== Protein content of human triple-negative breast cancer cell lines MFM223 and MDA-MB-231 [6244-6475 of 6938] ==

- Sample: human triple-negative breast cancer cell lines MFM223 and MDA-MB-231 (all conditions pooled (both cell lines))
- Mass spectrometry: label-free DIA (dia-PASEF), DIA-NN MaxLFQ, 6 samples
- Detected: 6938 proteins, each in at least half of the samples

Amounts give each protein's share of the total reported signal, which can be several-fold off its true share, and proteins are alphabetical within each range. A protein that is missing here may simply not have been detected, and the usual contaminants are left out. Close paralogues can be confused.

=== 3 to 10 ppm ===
- ABCG2
- ABHD13
- ABL1
- ADAM19
- ADCY6
- AGMAT
- AKAP12
- AKT3
- ALG12
- ALG14
- ALKBH7
- ANGPTL2
- APBA2
- APOL3
- ARAP3
- ARHGAP23
- ARID3A
- ASB9
- ASH1L
- ATXN7L3
- BACH1
- BCKDK
- BCLAF3
- BCORL1
- BEND3
- BICC1
- BMPR2
- BRCA1
- C19orf25
- CACTIN
- CAPN13
- CAPN9
- CARD11
- CCDC106
- CCDC82
- CCDC86
- CCDC90B
- CD83
- CDC6
- CDH4
- CEP192
- CHD2
- CHFR
- CHPF
- CIBAR1
- CLK2
- CLYBL
- COBL
- COBLL1
- COL3A1
- COL6A2
- CREB3L4
- CSPG4
- CWC25
- CWF19L2
- DIP2C
- DISP2
- DMAC2
- DNA2
- DNAJC25
- DPYSL5
- DTNBP1
- DYNC2I1
- E2F3
- EFCAB14
- EPM2AIP1
- ERBB3
- ETV6
- FAM193A
- FAM83G
- FANCG
- FARP2
- FASTKD1
- FBXL3
- FGD1
- FLYWCH1
- FOXA2
- GAS6
- GCNT2
- GKAP1
- GLB1L2
- GLMP
- GNPTAB
- GPAM
- GPNMB
- GRTP1
- GYG1
- HACD1
- HMMR
- HPS5
- IFNGR1
- IFT57
- IFT81
- IL17RA
- ING1
- IRAK2
- ITSN1
- JADE1
- JADE2
- JOSD1
- KCTD10
- KDM4A
- KDM5B
- KIAA0513
- KIFC3
- KLF16
- KLHDC7A
- KMT2D
- LMBR1
- LMF1
- LRCH4
- LRP6
- LTBR
- LTO1
- MAN1A1
- MARVELD2
- MCOLN1
- MED12
- MINDY1
- MON1B
- MPV17L
- MTFR2
- MYO19
- MYO7A
- N4BP2
- NDOR1
- NEK4
- NF1
- NFATC1
- NFATC2IP
- NHSL1
- NIN
- NLRX1
- NOS1AP
- NUCKS1
- ORC1
- ORC6
- OSBPL6
- OSMR
- P3H2
- PDZD2
- PLCD1
- PLCG2
- POLK
- PPP1R12B
- PPP2R5B
- PRDM15
- PRELID3B
- PROM2
- PUS10
- R3HCC1L
- RAB26
- RANBP6
- RAPGEF2
- RASA2
- RBFOX2/RBFOX1
- RECQL4
- RFFL
- RFX7
- RGP1
- RGS12
- RIPK2
- RNF138
- RNF41
- RNF6
- RPS24
- RTTN
- SAMD4A
- SBF2
- SCAPER
- SERF1A
- SGCE
- SGSM3
- SH3RF1
- SHANK2
- SHQ1
- SHROOM3
- SLC16A7
- SLC26A2
- SLC39A8
- SLCO3A1
- SLCO4A1
- SLF1
- SLITRK6
- SLX4
- SNRNP48
- SNX29
- SNX33
- SPG11
- SRCIN1
- SREBF2
- SREK1IP1
- SS18L2
- ST14
- STBD1
- STEAP1
- SYK
- TAB3
- TGFB2
- TGS1
- TJP3
- TMED3
- TMEM184A
- TNFAIP3
- TNIK
- TNK2
- TRAF3IP1
- TRAF4
- TRMT13
- TRPC4AP
- UBE3B
- UBR3
- UHRF2
- Uncharacterized
- USP42
- USP54
- VCPKMT
- VSIR
- WDR59
- WWC1
- WWC2
- ZBED1
- ZBTB2
- ZBTB9
- ZDHHC4
- ZEB1
- ZFP30
- ZNF114
- ZNF292
- ZNF324
- ZNF330
- ZNF581